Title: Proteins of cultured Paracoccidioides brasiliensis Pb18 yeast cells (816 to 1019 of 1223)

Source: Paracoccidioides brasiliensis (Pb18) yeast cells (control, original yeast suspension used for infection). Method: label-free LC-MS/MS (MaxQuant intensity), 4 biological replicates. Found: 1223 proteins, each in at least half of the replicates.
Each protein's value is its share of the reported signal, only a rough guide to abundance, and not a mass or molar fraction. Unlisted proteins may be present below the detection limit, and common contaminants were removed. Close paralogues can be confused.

Vacuolar protein sorting-associated protein 29 (PADG_03019) [C1G764]: 87 ppm; Restriction of telomere capping protein 5 (RTC5) [C1G788]: 87 ppm, detected in 3 of 4; ATP synthase mitochondrial F1 complex assembly factor 2 (PADG_04276) [C1GAJ0]: 87 ppm, detected in 3 of 4; Dihydroorotate dehydrogenase catalytic domain-containing protein (PADG_01359) [C1G343]: 86 ppm; Mitochondrial outer membrane transport complex Sam37/metaxin N-terminal domain-containing protein (PADG_08566) [C1GMS2]: 86 ppm; Bromo domain-containing protein (PADG_02430) [C1G5H5]: 86 ppm; Peroxisomal-coenzyme A synthetase (PADG_04495) [C1GBX3]: 86 ppm; Autophagy-related protein 27 (PADG_00760) [C1G1M0]: 85 ppm; Anaphase-promoting complex subunit 4 WD40 domain-containing protein (PADG_11857) [A0A0A0HUN4]: 85 ppm; Uncharacterized protein (PADG_06587) [C1GH51]: 85 ppm; FAD_binding_3 domain-containing protein (PADG_06204) [C1GGY5]: 84 ppm; Mitochondrial thiamine pyrophosphate carrier 1 (PADG_08343) [C1GLV2]: 84 ppm; Rab-GAP TBC domain-containing protein (PADG_03366) [C1G861]: 84 ppm; Mitogen-activated protein kinase (PADG_04880) [C1GB79]: 83 ppm; acidPPc domain-containing protein (PADG_03378) [C1G873]: 83 ppm; 60S ribosomal protein L30 (PADG_03781) [C1G945]: 83 ppm; PPIase cyclophilin-type domain-containing protein (PADG_02404) [C1G5E9]: 83 ppm; Formylglycinamide ribonucleotide amidotransferase (PADG_11972) [A0A0A0HWR3]: 83 ppm, detected in 3 of 4; Coatomer subunit gamma (PADG_04965) [C1GBG4]: 83 ppm; Tim44 domain-containing protein (PADG_01853) [C1G4I7]: 82 ppm; Acid phosphatase (PADG_05530) [C1GE44]: 81 ppm; RPOL4c domain-containing protein (PADG_00067) [C1FZM7]: 81 ppm, detected in 3 of 4; Carbamoyl-phosphate synthase arginine-specific large chain (PADG_02443) [C1G5I8]: 80 ppm; Uncharacterized protein (PADG_00922) [C1FYP6]: 79 ppm; Dihydrolipoyllysine-residue succinyltransferase (PADG_05904) [C1GF68]: 79 ppm.
Glucose 1-dehydrogenase (PADG_04687) [C1GCG5]: 79 ppm, detected in 2 of 4; Protein kinase C (PADG_05590) [C1GEA4]: 79 ppm; Aldedh domain-containing protein (PADG_04723) [C1GCK1]: 79 ppm; t-SNARE coiled-coil homology domain-containing protein (PADG_07659) [C1GK73]: 78 ppm; Signal recognition particle subunit SRP72 (PADG_11353) [A0A0A0HYT2]: 78 ppm; RNase H domain-containing protein (PADG_02085) [C1G1R9]: 78 ppm; SH3 domain-containing protein (PADG_07859) [C1GL73]: 78 ppm; ABC transporter domain-containing protein (PADG_06190) [C1GGX1]: 77 ppm; Transmembrane 9 superfamily member (PADG_06353) [C1GGB6]: 77 ppm; DUF1681 domain-containing protein (PADG_05507) [C1GE21]: 77 ppm; Choline/carnitine acyltransferase domain-containing protein (PADG_02939) [C1G6Y4]: 77 ppm; Methyltransferase type 11 domain-containing protein (PADG_02678) [C1G673]: 76 ppm; Aconitate hydratase, mitochondrial (PADG_08242) [C1GLK1]: 76 ppm; CCT-alpha (PADG_03441) [C1G571]: 76 ppm; SRP9-21 domain-containing protein (PADG_05642) [C1GEF6]: 76 ppm; Nucleolar protein 58 (PADG_05095) [C1GCV9]: 76 ppm; Zn(2)-C6 fungal-type domain-containing protein (PADG_01780) [C1G4B4]: 76 ppm; NAD(P)-bd_dom domain-containing protein (PADG_02658) [C1G653]: 75 ppm; Sugar phosphate phosphatase (PADG_02211) [C1G245]: 75 ppm; Cytochrome P450 61 (PADG_07898) [C1GLB2]: 75 ppm; PARP-type domain-containing protein (PADG_00925) [C1FYP9]: 74 ppm, detected in 2 of 4; Chaperone DnaJ (PADG_03238) [C1G7T3]: 74 ppm; ABC transporter domain-containing protein (PADG_03250) [C1G7U5]: 74 ppm, detected in 2 of 4; alpha-1,2-Mannosidase (PADG_04925) [C1GBC4]: 74 ppm; Aldehyde dehydrogenase (PADG_01495) [C1G3H9]: 74 ppm.
Glutaminase (PADG_00822) [C1FYE6]: 74 ppm; CTP_transf_like domain-containing protein (PADG_05184) [C1GD48]: 74 ppm; ABC transporter domain-containing protein (PADG_07229) [C1GIZ3]: 73 ppm, detected in 2 of 4; ER membrane protein complex subunit 1 (PADG_07413) [C1GJH7]: 73 ppm; Homogentisate 1,2-dioxygenase (PADG_08466) [C1GMI0]: 73 ppm; Pal1 cell morphology protein (PADG_00698) [C1G1F8]: 73 ppm, detected in 3 of 4; Lysine--tRNA ligase (PADG_08472) [C1GMI6]: 72 ppm, detected in 3 of 4; RRM domain-containing protein (PADG_05087) [C1GBT6]: 72 ppm, detected in 3 of 4; Homoserine kinase (PADG_04522) [C1GC00]: 72 ppm; NUP214 domain-containing protein (PADG_03728) [C1G8Z2]: 72 ppm, detected in 3 of 4; KH domain-containing protein (PADG_08305) [C1GLR4]: 72 ppm; RRM domain-containing protein (PADG_04546) [C1GC24]: 72 ppm; 3-hydroxyacyl-[acyl-carrier-protein] dehydratase (PADG_00255) [C1G065]: 72 ppm, detected in 3 of 4; PHD-type domain-containing protein (PADG_01033) [C1FZ07]: 72 ppm; Vesicle-fusing ATPase (PADG_05107) [C1GCX1]: 72 ppm; Ornithine transcarbamylase (PADG_08300) [C1GLQ9]: 72 ppm; Ribosome-releasing factor 2, mitochondrial (MEF2) [C1G650]: 71 ppm, detected in 3 of 4; 60S ribosomal protein L36 (PADG_04065) [C1G9X9]: 71 ppm; Uncharacterized protein (PADG_05703) [C1GEL7]: 71 ppm; Mannosyltransferase (PADG_05744) [C1GEQ8]: 71 ppm; Vacuolar protein sorting-associated protein 35 (PADG_00552) [C1G112]: 71 ppm; dynamin GTPase (PADG_01965) [C1G4U9]: 70 ppm; Imidazole glycerol phosphate synthase hisHF (PADG_07845) [C1GL59]: 70 ppm; Methyltransf_25 domain-containing protein (PADG_00602) [C1G162]: 70 ppm, detected in 3 of 4; Ketoreductase domain-containing protein (PADG_06755) [C1GHL9]: 70 ppm.
Vacuolar protein sorting-associated protein 45 (PADG_06248) [C1GG11]: 70 ppm; 4HBT domain-containing protein (PADG_01233) [C1G2R7]: 70 ppm, detected in 3 of 4; Protein mago nashi (PADG_02874) [C1G6R9]: 69 ppm; Fe-S_biosyn domain-containing protein (PADG_01642) [C1G3X6]: 69 ppm; Coatomer subunit beta (PADG_01367) [C1G351]: 69 ppm; AB hydrolase-1 domain-containing protein (PADG_03735) [C1G8Z9]: 69 ppm, detected in 3 of 4; J domain-containing protein (PADG_08599) [C1GMV5]: 69 ppm, detected in 3 of 4; Uracil catabolism protein 4 (PADG_03486) [C1G5B6]: 69 ppm; PPM-type phosphatase domain-containing protein (PADG_08250) [C1GLK9]: 69 ppm; Coatomer subunit beta (PADG_02875) [C1G6S0]: 68 ppm, detected in 3 of 4; Sorting nexin-3 (PADG_03317) [C1G812]: 68 ppm, detected in 3 of 4; Pre-mRNA-splicing factor ATP-dependent RNA helicase PRP16 (PADG_07640) [C1GK54]: 68 ppm, detected in 3 of 4; Malic enzyme (PADG_05233) [C1GD97]: 67 ppm, detected in 3 of 4; Biotin carboxylase (PADG_05327) [C1GDJ1]: 67 ppm; PCI domain-containing protein (PADG_04234) [C1GAE8]: 67 ppm; DUF1682 domain-containing protein (PADG_02037) [C1G521]: 67 ppm; FACT complex subunit (PADG_08069) [C1GLD3]: 67 ppm, detected in 3 of 4; 3,4-dihydroxy-2-butanone 4-phosphate synthase (PADG_04833) [C1GB32]: 67 ppm, detected in 3 of 4; Mitochondrial fusion protein (PADG_07493) [C1GJQ7]: 67 ppm; GST N-terminal domain-containing protein (PADG_03423) [C1G553]: 67 ppm, detected in 3 of 4; 1-(5-phosphoribosyl)-5-[(5-phosphoribosylamino)methylideneamino] imidazole-4-carboxamide isomerase (PADG_02263) [C1G297]: 66 ppm, detected in 3 of 4; DAO domain-containing protein (PADG_00222) [C1G032]: 65 ppm; CMGC/CDK/CDC2 protein kinase (PADG_03637) [C1G8Q1]: 65 ppm; Altered inheritance of mitochondria protein 21 (PADG_00690) [C1G1F0]: 65 ppm; WH2 domain-containing protein (PADG_02826) [C1G6M1]: 65 ppm, detected in 2 of 4.
Eukaryotic translation initiation factor 2A (PADG_06024) [C1GFI8]: 64 ppm, detected in 3 of 4; Ribonucleoside-diphosphate reductase small chain (PADG_05643) [C1GEF7]: 64 ppm, detected in 3 of 4; Phospho-2-dehydro-3-deoxyheptonate aldolase (PADG_00386) [C1G0J6]: 64 ppm, detected in 2 of 4; 60S acidic ribosomal protein P0 (PADG_04030) [C1G9U4]: 64 ppm; Glycerate-and formate-dehydrogenase (PADG_05619) [C1GED3]: 64 ppm; Branched-chain amino acid aminotransferase (PADG_08045) [C1GL38]: 64 ppm; Protein transport protein SEC13 (PADG_05164) [C1GD28]: 63 ppm; CMGC/CDK protein kinase (PADG_00884) [C1FYK8]: 63 ppm, detected in 3 of 4; Protein PBN1 (PADG_02205) [C1G239]: 63 ppm; Alpha-1,3-glucan synthase (PADG_03169) [C1G7L4]: 63 ppm; t-SNARE coiled-coil homology domain-containing protein (PADG_08115) [C1GLH9]: 63 ppm, detected in 3 of 4; 60S ribosomal protein L43 (PADG_01026) [C1FZ00]: 61 ppm, detected in 3 of 4; Nucleolar protein 58 (PADG_12196) [A0A0A0HTY8]: 61 ppm, detected in 3 of 4; Uncharacterized protein (PADG_11495) [A0A0A0HSY2]: 61 ppm, detected in 3 of 4; Aminotran_1_2 domain-containing protein (PADG_01665) [C1G3Z9]: 61 ppm, detected in 3 of 4; Ubiquitin thioesterase OTU1 (PADG_05933) [C1GF97]: 61 ppm; Adenylosuccinate lyase (PADG_04828) [C1GB27]: 61 ppm; TMF_TATA_bd domain-containing protein (PADG_01934) [C1G4R8]: 61 ppm; Vesicular-fusion protein SEC18 (PADG_00898) [C1FYM2]: 61 ppm; Hydroxymethylbilane hydrolyase [cyclizing] (PADG_04879) [C1GB78]: 60 ppm, detected in 3 of 4; Uncharacterized protein (PADG_00861) [C1FYI5]: 60 ppm; 26S proteasome regulatory subunit RPN2 (PADG_03076) [C1G7C1]: 60 ppm; Signal peptidase complex subunit 2 (PADG_02563) [C1G5V8]: 59 ppm, detected in 3 of 4; Phosphoglycerate mutase (PADG_06679) [C1GHE3]: 59 ppm, detected in 3 of 4; LEM-like domain-containing protein (PADG_03687) [C1G8V1]: 59 ppm.
Glycogen debranching enzyme (PADG_08019) [C1GL12]: 59 ppm; WD_REPEATS_REGION domain-containing protein (PADG_02387) [C1G5D2]: 59 ppm; C3H1-type domain-containing protein (PADG_08124) [C1GLI8]: 58 ppm; DUF221 domain-containing protein (PADG_05452) [C1GDW6]: 58 ppm; Mitochondrial import inner membrane translocase subunit tim14 (PADG_01478) [C1G3G2]: 58 ppm; UBC core domain-containing protein (PADG_06375) [C1GGD8]: 58 ppm, detected in 3 of 4; Kinesin-like protein (PADG_06385) [C1GGE8]: 57 ppm; Importin N-terminal domain-containing protein (PADG_00424) [C1G0N4]: 57 ppm; Tryptophanyl-tRNA synthetase (PADG_03642) [C1G8Q6]: 57 ppm; Rieske domain-containing protein (PADG_04322) [C1GAN6]: 56 ppm; DUF1716 domain-containing protein (PADG_11749) [A0A0A0HW16]: 56 ppm, detected in 3 of 4; AP complex subunit beta (PADG_11728) [A0A0A0HXV1]: 56 ppm; Zinc metalloprotease (PADG_04088) [C1GA02]: 56 ppm; Uroporphyrinogen decarboxylase (PADG_04032) [C1G9U6]: 55 ppm, detected in 3 of 4; GTP-binding protein ypt5 (PADG_03040) [C1G785]: 55 ppm, detected in 3 of 4; SURF1-like protein (PADG_06094) [C1GFQ8]: 55 ppm; Mitochondrial thiamine pyrophosphate carrier 1 (PADG_04903) [C1GBA2]: 55 ppm; Mesaconyl-C4 CoA hydratase (PADG_01265) [C1G2U9]: 55 ppm; BZIP domain-containing protein (PADG_01948) [C1G4T2]: 55 ppm; AMP-binding domain-containing protein (PADG_06345) [C1GGA8]: 55 ppm, detected in 3 of 4; Amidophosphoribosyltransferase (PADG_04721) [C1GCJ9]: 55 ppm; Complex I-B22 (PADG_05905) [C1GF69]: 54 ppm; Na_H_Exchanger domain-containing protein (PADG_11395) [A0A0A0HWW6]: 54 ppm; 26S proteasome regulatory subunit RPN1 (PADG_05560) [C1GE74]: 54 ppm; Importin N-terminal domain-containing protein (PADG_06681) [C1GHE5]: 53 ppm.
Phenylalanine--tRNA ligase (PADG_07582) [C1GJZ6]: 53 ppm, detected in 2 of 4; Pre-mRNA-processing-splicing factor 8 (PADG_04401) [C1GAW5]: 53 ppm; Very-long-chain 3-oxoacyl-CoA reductase (PADG_07748) [C1GKG2]: 52 ppm; Annexin (PADG_07120) [C1GIN4]: 52 ppm; FFD box profile domain-containing protein (PADG_02924) [C1G6W9]: 52 ppm; Peptidylprolyl isomerase (PADG_08317) [C1GLS6]: 52 ppm; Importin N-terminal domain-containing protein (PADG_08240) [C1GLJ9]: 51 ppm; Translocation protein sec72 (PADG_02619) [C1G614]: 51 ppm; Mannosyltransferase (PADG_05612) [C1GEC6]: 51 ppm; Vacuolar protein 8 (PADG_06905) [C1GI19]: 51 ppm, detected in 2 of 4; Actin-related protein 4 (PADG_03839) [C1G9A3]: 51 ppm, detected in 3 of 4; Glutathione S-transferase kappa (PADG_02526) [C1G5S1]: 51 ppm, detected in 3 of 4; RRM domain-containing protein (PADG_00044) [C1FZK4]: 51 ppm; dynamin GTPase (PADG_00016) [C1FZH6]: 50 ppm; Very long-chain fatty acid transport protein (PADG_11240) [A0A0A0HT88]: 50 ppm; Aminoacylproline aminopeptidase (PADG_03595) [C1G8K9]: 50 ppm; MGS207 protein (PADG_00060) [C1FZM0]: 50 ppm, detected in 3 of 4; 5-deoxynucleotidase (PADG_03244) [C1G7T9]: 50 ppm, detected in 2 of 4; DUF1708 domain-containing protein (PADG_04189) [C1GAA3]: 50 ppm; Ribosomal protein L19 (PADG_11904) [A0A0A0HV62]: 49 ppm, detected in 3 of 4; Mitochondrial thiamine pyrophosphate carrier 1 (PADG_05339) [C1GDK3]: 49 ppm; GLTP domain-containing protein (PADG_06165) [C1GFX9]: 49 ppm, detected in 3 of 4; FYVE-type domain-containing protein (PADG_06562) [C1GH26]: 48 ppm, detected in 2 of 4; Zinc finger ZPR1-type domain-containing protein (PADG_05012) [C1GBL1]: 48 ppm, detected in 3 of 4; DNA-directed RNA polymerase subunit (PADG_06747) [C1GHL1]: 48 ppm.
Mmc1 C-terminal domain-containing protein (PADG_07426) [C1GJJ0]: 47 ppm; Fe2OG dioxygenase domain-containing protein (PADG_00111) [C1FZS1]: 47 ppm; Nudix hydrolase domain-containing protein (PADG_05474) [C1GDY8]: 47 ppm; NADH-ubiquinone oxidoreductase 23 kDa subunit, mitochondrial (PADG_08216) [C1GMD0]: 47 ppm, detected in 2 of 4; CNNM transmembrane domain-containing protein (PADG_03628) [C1G8P2]: 47 ppm, detected in 3 of 4; LYC1 C-terminal domain-containing protein (PADG_03428) [C1G558]: 47 ppm; Nuclear pore protein (PADG_00293) [C1G0A3]: 47 ppm; PKS_ER domain-containing protein (PADG_01716) [C1G450]: 46 ppm, detected in 3 of 4; Guanine nucleotide-binding protein subunit beta (PADG_05621) [C1GED5]: 46 ppm; Thiamine thiazole synthase (PADG_03708) [C1G8X2]: 46 ppm; ATP phosphoribosyltransferase (PADG_08604) [C1GN18]: 46 ppm, detected in 3 of 4; Glucosidase 2 subunit beta (PADG_00379) [C1G0I9]: 46 ppm, detected in 3 of 4; Leucyl-tRNA synthetase (PADG_04863) [C1GB62]: 46 ppm; Protein phosphatase PP2A regulatory subunit B (PADG_02588) [C1G5Y3]: 46 ppm; NAD(P)H-hydrate epimerase (PADG_12274) [A0A0A0HQV2]: 46 ppm, detected in 3 of 4; Cellular morphogenesis protein (PADG_07675) [C1GK89]: 45 ppm; Ribonucloprotein (PADG_04612) [C1GC90]: 45 ppm, detected in 3 of 4; Polyadenylate-binding protein (PADG_07884) [C1GL98]: 45 ppm, detected in 3 of 4; Ubiquitin interaction motif protein (PADG_12276) [A0A0A0HUA0]: 45 ppm, detected in 3 of 4; Uncharacterized protein (PADG_04423) [C1GAY7]: 45 ppm; BZIP domain-containing protein (PADG_00619) [C1G179]: 45 ppm; Kynureninase (BNA5) [C1G0F9]: 44 ppm; MFS domain-containing protein (PADG_05045) [C1GBP4]: 44 ppm, detected in 2 of 4; CTP_transf_like domain-containing protein (PADG_02299) [C1G2D3]: 44 ppm; DUF410 domain-containing protein (PADG_06193) [C1GGX4]: 44 ppm, detected in 3 of 4.
Inositol-1-monophosphatase (PADG_00262) [C1G072]: 44 ppm; Patatin-like phospholipase domain-containing protein (PADG_04043) [C1G9V7]: 44 ppm; F-box domain-containing protein (PADG_00010) [C1FZH0]: 44 ppm; Hsp70-like protein (PADG_00753) [C1G1L3]: 43 ppm, detected in 3 of 4.